**Bos taurus NUP205 – Nucleoporin 205**

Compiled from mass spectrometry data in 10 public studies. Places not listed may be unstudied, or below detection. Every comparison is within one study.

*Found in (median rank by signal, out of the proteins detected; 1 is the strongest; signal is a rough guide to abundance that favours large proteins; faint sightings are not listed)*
  anterior pituitary	#900 of 3800 (1 study)
  MDBK cells (Bos taurus with Caprine alphaherpesvirus 1)	#1000 of 3100 (1 study)
  MDBK cells	#1000 of 3100 (1 study)
  blastocyst	#880 of 2200 (2 studies, 660 to 1100)
  granulosa cells	#1300 of 4100 (1 study)
  kidney	#1400 of 5200 (1 study)
  sperm	#1100 of 2500 (1 study)
  rumen epithelium	#2100 of 3000 (1 study)
  arcuate nucleus	#2700 of 4300 (1 study)

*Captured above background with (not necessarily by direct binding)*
  immunoprecipitates from bovine testis; anti-alpha4s pull-down vs OX8 control antibody pull-down: 7.3× (n=4)